Streptococcus pneumoniae Oligopeptide-binding protein AliA (aliA) [P35592]

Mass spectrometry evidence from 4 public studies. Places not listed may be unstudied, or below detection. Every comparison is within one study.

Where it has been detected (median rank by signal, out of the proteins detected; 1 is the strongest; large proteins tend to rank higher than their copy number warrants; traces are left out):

  cultured cells [rank 170 of 1100 (3 studies, 50 to 400)]

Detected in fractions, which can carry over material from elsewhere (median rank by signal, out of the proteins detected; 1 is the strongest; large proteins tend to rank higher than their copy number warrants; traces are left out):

  cultured cells, extracellular vesicles [rank 19 of 660 (1 study)]

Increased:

  Streptococcus pneumoniae strain BHN100 cultured to exponential phase | in vivo-mimicking metal medium (IVM-CDM) vs standard CDM | 1.8x (n=3)
  Streptococcus pneumoniae strain BHN418 cultured to exponential phase | in vivo-mimicking metal medium (IVM-CDM) vs standard CDM | 2.2x (n=3)